**RGS4 – Regulator of G-protein signaling 4, Homo sapiens [P49798]**

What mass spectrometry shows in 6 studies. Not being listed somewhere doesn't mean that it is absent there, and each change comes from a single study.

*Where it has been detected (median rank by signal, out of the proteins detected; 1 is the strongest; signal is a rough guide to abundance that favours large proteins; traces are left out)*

* hCMEC/D3 cells: no. 380 of 3200 (1 study)
* SK-N-BE(2) cells: no. 4200 of 7600 (1 study)

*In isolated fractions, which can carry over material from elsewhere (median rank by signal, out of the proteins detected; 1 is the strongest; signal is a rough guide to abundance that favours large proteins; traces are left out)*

* neuroblastoma xenograft, plasma membrane: no. 680 of 4400 (1 study)

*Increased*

* human ASC/TERT1 adipose-derived mesenchymal stem cells carrying an empty vector; osteogenic induction for 14 days vs growth medium (day 0), mock control cells: quantified only in mock day 14 (n=3)
* human HT-1080 fibrosarcoma cells; elesclomol with CuCl2 vs vehicle (DMSO): 1.8x (n=3)
* human IMR90 lung fibroblasts; 8 uM Bortezomib (4 h) vs untreated, proliferative cells: 23x (n=4)
* human IMR90 lung fibroblasts; 8 uM Bortezomib (4 h) vs untreated, senescent cells: quantified only in Senescent + Bortezomib (n=4)

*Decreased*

* proliferative early-passage human IMR90 lung fibroblasts; serum starvation (0.01% FBS, 1 day) vs complete medium: quantified only in untreated (n=3)